LRRC9 (Leucine-rich repeat-containing protein 9) in Homo sapiens

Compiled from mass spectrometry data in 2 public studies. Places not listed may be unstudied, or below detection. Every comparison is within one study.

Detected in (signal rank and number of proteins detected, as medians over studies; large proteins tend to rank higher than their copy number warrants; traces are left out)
• HaCaT cells (Homo sapiens with Human alphaherpesvirus 1)  #3400 of 5800 (1 study)
• HaCaT cells  #3500 of 5800 (1 study)

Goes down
• 1 nM R1881 for 28 h vs DMSO [human VCaP prostate cancer cells after 2 days in hormone-deprived medium]: 1.5× (n=3)